**Lratd2 – LRAT domain containing 2 in Rattus norvegicus**

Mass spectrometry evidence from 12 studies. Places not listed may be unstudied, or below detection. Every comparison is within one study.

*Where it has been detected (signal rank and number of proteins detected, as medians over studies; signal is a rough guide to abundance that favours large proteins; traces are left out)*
- lung | #1800 of 7600 (2 studies, 1000 to 2500)
- cultured neuronal cells | #2400 of 6300 (1 study)
- submandibular gland | #2200 of 4700 (1 study)
- kidney tubules | #2900 of 5900 (1 study)
- INS-1 cells | #2700 of 5000 (1 study)
- kidney | #3300 of 7300 (3 studies, 3100 to 4000)
- liver | #2600 of 4300 (4 studies, 1400 to 3200)
- glomerulus | #4300 of 6200 (1 study)
- INS-1E cells | #5900 of 10000 (1 study)

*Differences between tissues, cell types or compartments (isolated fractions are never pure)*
- tubules vs glomeruli, after ex vivo perifusion, in Rattus norvegicus: 3.2× higher (n=3)